## Ccp84Aa Ccp84Aa in Drosophila melanogaster

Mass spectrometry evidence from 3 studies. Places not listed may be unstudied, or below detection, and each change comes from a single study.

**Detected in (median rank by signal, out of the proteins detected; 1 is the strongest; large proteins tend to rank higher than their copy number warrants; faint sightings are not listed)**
- prepupa; #2900 of 6900 (1 study)

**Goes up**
- whole third instar Drosophila melanogaster larvae | POLγ exonuclease-deficient mtDNA mutator vs tamas wild-type control | quantified only in mutator (n=4)

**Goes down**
- indirect flight muscles of adult Drosophila melanogaster | salm knockdown vs wild type | 2.1× (n=2)